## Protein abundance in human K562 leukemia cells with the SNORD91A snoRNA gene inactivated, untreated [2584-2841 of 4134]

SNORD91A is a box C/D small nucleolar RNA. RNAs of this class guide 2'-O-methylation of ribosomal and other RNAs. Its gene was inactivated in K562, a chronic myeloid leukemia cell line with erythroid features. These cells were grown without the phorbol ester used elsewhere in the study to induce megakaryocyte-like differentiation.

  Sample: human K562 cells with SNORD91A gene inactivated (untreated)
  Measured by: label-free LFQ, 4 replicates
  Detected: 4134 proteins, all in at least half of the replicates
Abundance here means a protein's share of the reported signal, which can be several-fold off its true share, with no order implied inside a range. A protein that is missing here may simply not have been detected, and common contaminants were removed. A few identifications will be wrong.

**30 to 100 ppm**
gene	protein id	description
AAMP	Q13685	Angio-associated migratory cell protein
ABCB7	O75027	Iron-sulfur clusters transporter ABCB7, mitochondrial
ABL1	P00519	Tyrosine-protein kinase ABL1
ACSF3	Q4G176	Malonate--CoA ligase ACSF3, mitochondrial
ADAM10	O14672	Disintegrin and metalloproteinase domain-containing protein 10
ADNP	Q9H2P0	Activity-dependent neuroprotector homeobox protein
AHCTF1	Q8WYP5	Protein ELYS
AKR1C2	P52895	Aldo-keto reductase family 1 member C2
ALG1	Q9BT22	Chitobiosyldiphosphodolichol beta-mannosyltransferase
ALKBH5	Q6P6C2	RNA demethylase ALKBH5
AMPD2	Q01433	AMP deaminase 2
ANAPC1	Q9H1A4	Anaphase-promoting complex subunit 1
ANKMY2	Q8IV38	Ankyrin repeat and MYND domain-containing protein 2
APOOL	Q6UXV4	MICOS complex subunit MIC27
ARFIP1	P53367	Arfaptin-1
ARHGAP6	O43182	Rho GTPase-activating protein 6
ARIH1	Q9Y4X5	E3 ubiquitin-protein ligase ARIH1
ARL6IP5	O75915	PRA1 family protein 3
ARPC5	O15511	Actin-related protein 2/3 complex subunit 5
ARPC5L	Q9BPX5	Actin-related protein 2/3 complex subunit 5-like protein
ASPH	Q12797	Aspartyl/asparaginyl beta-hydroxylase
ATL2	Q8NHH9	Atlastin-2
ATP11C	Q8NB49	Phospholipid-transporting ATPase IG
ATP2B4	P23634	Plasma membrane calcium-transporting ATPase 4
BAIAP2	Q9UQB8	BAR/IMD domain-containing adapter protein 2
BAX	Q07812	Apoptosis regulator BAX
BIRC6	Q9NR09	Dual E2 ubiquitin-conjugating enzyme/E3 ubiquitin-protein ligase BIRC6
BRAT1	Q6PJG6	Integrator complex assembly factor BRAT1
BUD31	P41223	Protein BUD31 homolog
C1orf52	Q8N6N3	UPF0690 protein C1orf52
C2orf49	Q9BVC5	Ashwin
CAMK2G/CAMK2B	Q13555	Calcium/calmodulin-dependent protein kinase type II subunit gamma
CAPG	P40121	Macrophage-capping protein
CCNT1	O60563	Cyclin-T1
CDC40	O60508	Pre-mRNA-processing factor 17
CEP170	Q5SW79	Centrosomal protein of 170 kDa
CHAC2	Q8WUX2	Glutathione-specific gamma-glutamylcyclotransferase 2
CHMP1A	Q9HD42	Charged multivesicular body protein 1a
CLASP1	Q7Z460	CLIP-associating protein 1
CLPP	Q16740	ATP-dependent Clp protease proteolytic subunit, mitochondrial
CNOT11	Q9UKZ1	CCR4-NOT transcription complex subunit 11
CPT1A	P50416	Carnitine O-palmitoyltransferase 1, liver isoform
CRK	P46108	Adapter molecule crk
CSNK1D	P48730	Casein kinase I isoform delta
CT45A3/CT45A1/CT45A2/…	Q8NHU0	Cancer/testis antigen family 45 member A3
CT55	Q8WUE5	Cancer/testis antigen 55
CTNNA1	P35221	Catenin alpha-1
CUL4A	Q13619	Cullin-4A
DBI	P07108	Acyl-CoA-binding protein
DCAF16	Q9NXF7	DDB1- and CUL4-associated factor 16
DCTN4	Q9UJW0	Dynactin subunit 4
DCTPP1	Q9H773	dCTP pyrophosphatase 1
DDX49	Q9Y6V7	Probable ATP-dependent RNA helicase DDX49
DNAH10	Q8IVF4	Dynein axonemal heavy chain 10
DOCK11	Q5JSL3	Dedicator of cytokinesis protein 11
DR1	Q01658	Protein Dr1
DRG2	P55039	Developmentally-regulated GTP-binding protein 2
DUSP12	Q9UNI6	Dual specificity protein phosphatase 12
EARS2	Q5JPH6	Nondiscriminating glutamyl-tRNA synthetase EARS2, mitochondrial
EDC3	Q96F86	Enhancer of mRNA-decapping protein 3
EFL1	Q7Z2Z2	Elongation factor-like GTPase 1
EHD4	Q9H223	EH domain-containing protein 4
EHMT2	Q96KQ7	Histone-lysine N-methyltransferase EHMT2
ELP4	Q96EB1	Elongator complex protein 4
EMC3	Q9P0I2	ER membrane protein complex subunit 3
ENDOD1	O94919	Endonuclease domain-containing 1 protein
EPHX2	P34913	Bifunctional epoxide hydrolase 2
EPN1	Q9Y6I3	Epsin-1
FBXO6	Q9NRD1	F-box only protein 6
FNTA	P49354	Protein farnesyltransferase/geranylgeranyltransferase type-1 subunit alpha
GCAT	O75600	2-amino-3-ketobutyrate coenzyme A ligase, mitochondrial
GINS4	Q9BRT9	DNA replication complex GINS protein SLD5
GLG1	Q92896	Golgi apparatus protein 1
GMPPA	Q96IJ6	Mannose-1-phosphate guanylyltransferase regulatory subunit alpha
GNPNAT1	Q96EK6	Glucosamine 6-phosphate N-acetyltransferase
GOLPH3	Q9H4A6	Golgi phosphoprotein 3
GPS1	Q13098	COP9 signalosome complex subunit 1
GRB10	Q13322	Growth factor receptor-bound protein 10
GTF2E2	P29084	Transcription initiation factor IIE subunit beta
GTF2H1	P32780	General transcription factor IIH subunit 1
GTF2H4	Q92759	General transcription factor IIH subunit 4
GUSB	P08236	Beta-glucuronidase
GYS1	P13807	Glycogen [starch] synthase, muscle
HEATR5B	Q9P2D3	HEAT repeat-containing protein 5B
HERC1	Q15751	Probable E3 ubiquitin-protein ligase HERC1
HERC4	Q5GLZ8	Probable E3 ubiquitin-protein ligase HERC4
HMOX2	P30519	Heme oxygenase 2
HSDL1	Q3SXM5	Inactive hydroxysteroid dehydrogenase-like protein 1
HSPE1-MOB4	S4R3N1	10 kDa heat shock protein, mitochondrial
HTATIP2	Q9BUP3	Protein HTATIP2
ICAM1	P05362	Intercellular adhesion molecule 1
ICAM2	P13598	Intercellular adhesion molecule 2
IDH3G	P51553	Isocitrate dehydrogenase [NAD] subunit gamma, mitochondrial
INPPL1	O15357	Phosphatidylinositol 3,4,5-trisphosphate 5-phosphatase 2
INTS7	Q9NVH2	Integrator complex subunit 7
IRF2BP2	Q7Z5L9	Interferon regulatory factor 2-binding protein 2
KAT7	O95251	Histone acetyltransferase KAT7
KIFBP	Q96EK5	KIF-binding protein
LIMA1	Q9UHB6	LIM domain and actin-binding protein 1
LIN28B	Q6ZN17	Protein lin-28 homolog B
LRIF1	Q5T3J3	Ligand-dependent nuclear receptor-interacting factor 1
LYZ	P61626	Lysozyme C
MAP1S	Q66K74	Microtubule-associated protein 1S
MAP7D1	Q3KQU3	MAP7 domain-containing protein 1
MAPKAPK2	P49137	MAP kinase-activated protein kinase 2
MAX	P61244	Protein max
MBD3	O95983	Methyl-CpG-binding domain protein 3
MCMBP	Q9BTE3	Mini-chromosome maintenance complex-binding protein
MED14	O60244	Mediator of RNA polymerase II transcription subunit 14
METTL13	Q8N6R0	eEF1A lysine and N-terminal methyltransferase
METTL5	Q9NRN9	rRNA N(6)-adenosine-methyltransferase METTL5
Mgu	P10746	Uroporphyrinogen-III synthase
MLLT11	Q13015	Protein AF1q
MRM1	Q6IN84	rRNA methyltransferase 1, mitochondrial
MRPL19	P49406	Large ribosomal subunit protein bL19m
MRPL21	Q7Z2W9	Large ribosomal subunit protein bL21m
MRPL22	Q9NWU5	Large ribosomal subunit protein uL22m
MRPL24	Q96A35	Large ribosomal subunit protein uL24m
MRPL41	Q8IXM3	Large ribosomal subunit protein mL41
MRPL9	Q9BYD2	Large ribosomal subunit protein bL9m
MRPS11	P82912	Small ribosomal subunit protein uS11m
MRPS12	O15235	Small ribosomal subunit protein uS12m
MRPS18A	Q9NVS2	Large ribosomal subunit protein mL66
MRPS18B	Q9Y676	Small ribosomal subunit protein mS40
MT-ND1	P03886	NADH-ubiquinone oxidoreductase chain 1
MTA1	Q13330	Metastasis-associated protein MTA1
MTPAP	Q9NVV4	Poly(A) RNA polymerase, mitochondrial
MYO1D	O94832	Unconventional myosin-Id
NADK2	Q4G0N4	NAD kinase 2, mitochondrial
NBAS	A2RRP1	NBAS subunit of NRZ tethering complex
NBN	O60934	Nibrin
NCBP2	P52298	Nuclear cap-binding protein subunit 2
NCBP3	Q53F19	Nuclear cap-binding protein subunit 3
NDRG3	Q9UGV2	Protein NDRG3
NELFE	P18615	Negative elongation factor E
NEMF	O60524	Ribosome quality control complex subunit NEMF
NFIC	P08651	Nuclear factor 1 C-type
NIBAN1	Q9BZQ8	Protein Niban 1
NIBAN2	Q96TA1	Protein Niban 2
NIPSNAP1	Q9BPW8	Protein NipSnap homolog 1
NOP53	Q9NZM5	Ribosome biogenesis protein NOP53
NR2C2AP	Q86WQ0	Nuclear receptor 2C2-associated protein
NSUN4	Q96CB9	5-cytosine rRNA methyltransferase NSUN4
NSUN5	Q96P11	28S rRNA (cytosine-C(5))-methyltransferase
NSUN6	Q8TEA1	tRNA (cytosine(72)-C(5))-methyltransferase NSUN6
NUDT9	Q9BW91	ADP-ribose pyrophosphatase, mitochondrial
ORC2	Q13416	Origin recognition complex subunit 2
ORC3	Q9UBD5	Origin recognition complex subunit 3
ORC4	O43929	Origin recognition complex subunit 4
OSBPL3	Q9H4L5	Oxysterol-binding protein-related protein 3
OXSM	Q9NWU1	3-oxoacyl-[acyl-carrier-protein] synthase, mitochondrial
PAXBP1	Q9Y5B6	PAX3- and PAX7-binding protein 1
PDXP	Q96GD0	Chronophin
PHIP	Q8WWQ0	PH-interacting protein
PI4KA	P42356	Phosphatidylinositol 4-kinase alpha
PKP3	Q9Y446	Plakophilin-3
PLS1	Q14651	Plastin-1
PMM2	O15305	Phosphomannomutase 2
POLD1	P28340	DNA polymerase delta catalytic subunit
POLD3	Q15054	DNA polymerase delta subunit 3
POLR1A	O95602	DNA-directed RNA polymerase I subunit RPA1
POLR1D	P0DPB6	DNA-directed RNA polymerases I and III subunit RPAC2
POLR2C	P19387	DNA-directed RNA polymerase II subunit RPB3
POLR3A	O14802	DNA-directed RNA polymerase III subunit RPC1
POP1	Q99575	Ribonucleases P/MRP protein subunit POP1
POU2F1	P14859	POU domain, class 2, transcription factor 1
PPP1R18	Q6NYC8	Phostensin
PPP2R5A	Q15172	Serine/threonine-protein phosphatase 2A 56 kDa regulatory subunit alpha isoform
PPP4R3A	Q6IN85	Serine/threonine-protein phosphatase 4 regulatory subunit 3A
PPP6R1	Q9UPN7	Serine/threonine-protein phosphatase 6 regulatory subunit 1
PSAP	P07602	Prosaposin
PTK2	Q05397	Focal adhesion kinase 1
PTK2B	Q14289	Protein-tyrosine kinase 2-beta
PYGL	P06737	Glycogen phosphorylase, liver form
QRICH1	Q2TAL8	Transcriptional regulator QRICH1
RAB5B	P61020	Ras-related protein Rab-5B
RABL3	Q5HYI8	Rab-like protein 3
RBM42	Q9BTD8	RNA-binding protein 42
RBM7	Q9Y580	RNA-binding protein 7
RFC1	P35251	Replication factor C subunit 1
RFESD	Q8TAC1	Rieske domain-containing protein
RNF20	Q5VTR2	E3 ubiquitin-protein ligase BRE1A
RNF5	Q99942	E3 ubiquitin-protein ligase RNF5
RPAP1	Q9BWH6	RNA polymerase II-associated protein 1
RPRD2	Q5VT52	Regulation of nuclear pre-mRNA domain-containing protein 2
RPS6KB1	P23443	Ribosomal protein S6 kinase beta-1
RREB1	Q92766	Ras-responsive element-binding protein 1
RSF1	Q96T23	Remodeling and spacing factor 1
RTN4IP1	Q8WWV3	NAD(P)H oxidoreductase RTN4IP1, mitochondrial
RTRAF	Q9Y224	RNA transcription, translation and transport factor protein
SCAF1	Q9H7N4	Splicing factor, arginine/serine-rich 19
SCAMP1	O15126	Secretory carrier-associated membrane protein 1
SCYL1	Q96KG9	N-terminal kinase-like protein
SCYL2	Q6P3W7	SCY1-like protein 2
SDF4	Q9BRK5	45 kDa calcium-binding protein
SEC24A	O95486	Protein transport protein Sec24A
SEC24B	O95487	Protein transport protein Sec24B
SLAIN2	Q9P270	SLAIN motif-containing protein 2
SLC25A22	Q9H936	Mitochondrial glutamate carrier 1
SLC27A4	Q6P1M0	Long-chain fatty acid transport protein 4
SLK	Q9H2G2	STE20-like serine/threonine-protein kinase
SMYD5	Q6GMV2	Protein-lysine N-trimethyltransferase SMYD5
SNX12	Q9UMY4	Sorting nexin-12
SPART	Q8N0X7	Spartin
SPC25	Q9HBM1	Kinetochore protein Spc25
SPOUT1	Q5T280	28S rRNA (uridine-N(3))-methyltransferase
SPR	P35270	Sepiapterin reductase
SPRYD4	Q8WW59	SPRY domain-containing protein 4
SQLE	Q14534	Squalene monooxygenase
SQSTM1	Q13501	Sequestosome-1
SREK1	Q8WXA9	Splicing regulatory glutamine/lysine-rich protein 1
SRGAP2	O75044	SLIT-ROBO Rho GTPase-activating protein 2
STRN3	Q13033	Striatin-3
STRN4	Q9NRL3	Striatin-4
STX7	O15400	Syntaxin-7
STXBP5	Q5T5C0	Syntaxin-binding protein 5
SUMF2	Q8NBJ7	Inactive C-alpha-formylglycine-generating enzyme 2
SUN2	Q9UH99	SUN domain-containing protein 2
TBC1D10B	Q4KMP7	TBC1 domain family member 10B
TBC1D23	Q9NUY8	TBC1 domain family member 23
TBPL1	P62380	TATA box-binding protein-like 1
TDP2	O95551	Tyrosyl-DNA phosphodiesterase 2
TFB1M	Q8WVM0	Dimethyladenosine transferase 1, mitochondrial
TIMM17A	Q99595	Mitochondrial import inner membrane translocase subunit Tim17-A
TIMM21	Q9BVV7	Mitochondrial import inner membrane translocase subunit Tim21
TM9SF4	Q92544	Transmembrane 9 superfamily member 4
TMEM106B	Q9NUM4	Transmembrane protein 106B
TMEM209	Q96SK2	Transmembrane protein 209
TMEM38B	Q9NVV0	Trimeric intracellular cation channel type B
TNIK	Q9UKE5	TRAF2 and NCK-interacting protein kinase
TNPO2	O14787	Transportin-2
TRAF2	Q12933	TNF receptor-associated factor 2
TRAFD1	O14545	TRAF-type zinc finger domain-containing protein 1
TRIP12	Q14669	E3 ubiquitin-protein ligase TRIP12
TRMT5	Q32P41	tRNA (guanine(37)-N(1))-methyltransferase
TRPV2	Q9Y5S1	Transient receptor potential cation channel subfamily V member 2
TSEN15	A0A2R8YEM0	tRNA-splicing endonuclease subunit Sen15
TXLNG	Q9NUQ3	Gamma-taxilin
TXN2	Q99757	Thioredoxin, mitochondrial
TXNRD2	Q9NNW7	Thioredoxin reductase 2, mitochondrial
UBE4A	Q14139	Ubiquitin conjugation factor E4 A
UBFD1	O14562	Ubiquitin domain-containing protein UBFD1
UBXN4	Q92575	UBX domain-containing protein 4
UHRF1	Q96T88	E3 ubiquitin-protein ligase UHRF1
UTP25	Q68CQ4	U3 small nucleolar RNA-associated protein 25 homolog
VAMP8	Q9BV40	Vesicle-associated membrane protein 8
VPS33B	Q9H267	Vacuolar protein sorting-associated protein 33B
WAC	Q9BTA9	WW domain-containing adapter protein with coiled-coil
WASHC4	Q2M389	WASH complex subunit 4
WDR44	Q5JSH3	WD repeat-containing protein 44
WDR6	Q9NNW5	tRNA (34-2'-O)-methyltransferase regulator WDR6
WDR70	Q9NW82	WD repeat-containing protein 70
WIZ	O95785	Protein Wiz
XAB2	Q9HCS7	Pre-mRNA-splicing factor SYF1
XPC	Q01831	DNA repair protein complementing XP-C cells
YY1	P25490	Transcriptional repressor protein YY1
ZC3HC1	Q86WB0	Zinc finger C3HC-type protein 1
ZNF787	Q6DD87	Zinc finger protein 787